## Proteins co-purifying with V5-tagged ataxin-1 from interferon-treated human A549 cells

Human A549 lung adenocarcinoma cells carried a doxycycline-inducible, V5-tagged ataxin-1 (ATXN1). They were treated with 500 U/ml interferon-alpha for 16 h, and the tagged protein was pulled down with anti-V5 beads. Co-purifying proteins are compared with those from an identical pull-down of V5-tagged EGFP, a control for proteins that bind the tag or beads. ATXN1 is a nuclear protein that acts as a transcriptional co-repressor, and its polyglutamine expansion causes spinocerebellar ataxia type 1.

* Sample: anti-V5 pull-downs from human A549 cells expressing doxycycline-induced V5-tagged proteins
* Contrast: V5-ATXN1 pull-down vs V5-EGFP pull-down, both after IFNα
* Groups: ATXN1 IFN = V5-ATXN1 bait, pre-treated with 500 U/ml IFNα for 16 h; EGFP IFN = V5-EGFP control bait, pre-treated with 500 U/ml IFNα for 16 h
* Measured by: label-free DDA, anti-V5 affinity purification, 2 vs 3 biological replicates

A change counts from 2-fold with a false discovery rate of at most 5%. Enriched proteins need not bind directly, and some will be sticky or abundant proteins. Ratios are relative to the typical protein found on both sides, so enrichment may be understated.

Of 219 proteins tested, 29 were enriched.

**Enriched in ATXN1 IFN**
* YWHAQ (14-3-3 protein theta) — 230-fold, 2/2 agree, q=0.05
* HSPA1A/HSPA1B (Heat shock 70 kDa protein 1A) — 22-fold, 2/2 agree, q=0.05
* HSPA9 (Stress-70 protein, mitochondrial) — 7.6-fold, 2/2 agree, q=0.05

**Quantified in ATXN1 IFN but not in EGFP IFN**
* ATXN1 (Ataxin-1) — 2/2 replicates
* SFN (14-3-3 protein sigma) — 2/2 replicates
* YWHAZ (14-3-3 protein zeta/delta) — 2/2 replicates
* YWHAG (14-3-3 protein gamma) — 2/2 replicates
* RPL29 (Large ribosomal subunit protein eL29) — 2/2 replicates
* CIC (Protein capicua homolog) — 2/2 replicates
* YWHAH (14-3-3 protein eta) — 2/2 replicates
* YWHAB (14-3-3 protein beta/alpha) — 2/2 replicates
* RPL18A (Large ribosomal subunit protein eL20) — 2/2 replicates
* H1-4 (Histone H1.4) — 2/2 replicates
* CCDC86 (Coiled-coil domain-containing protein 86) — 2/2 replicates
* LLPH (Protein LLP homolog) — 2/2 replicates
* HSPA2 (Heat shock-related 70 kDa protein 2) — 2/2 replicates
* TAF15 (TATA-binding protein-associated factor 2N) — 2/2 replicates
* H1-10 (Histone H1.10) — 2/2 replicates
* HADHB (Trifunctional enzyme subunit beta, mitochondrial) — 2/2 replicates
* C11orf98 (Uncharacterized protein C11orf98) — 2/2 replicates
* DSTN (Destrin) — 2/2 replicates
* H1-0 (Histone H1.0) — 2/2 replicates
* KPNA4 (Importin subunit alpha-3) — 2/2 replicates
* KRT19 (Keratin, type I cytoskeletal 19) — 2/2 replicates
* NOLC1 (Nucleolar and coiled-body phosphoprotein 1) — 2/2 replicates
* ACP1 (Low molecular weight phosphotyrosine protein phosphatase) — 2/2 replicates
* MRPS22 (Small ribosomal subunit protein mS22) — 2/2 replicates
* FOXK1 (Forkhead box protein K1) — 2/2 replicates
* RCL1 (RNA 3'-terminal phosphate cyclase-like protein) — 2/2 replicates

Nearly every 14-3-3 isoform co-purifies with ATXN1, which fits the known phosphorylation-dependent binding of 14-3-3 proteins to ataxin-1. Capicua (CIC) is also enriched; it is ataxin-1's best-characterized transcriptional partner. The ribosomal proteins, linker histones and HSP70 chaperones may partly reflect nonspecific binding of an overexpressed nuclear protein.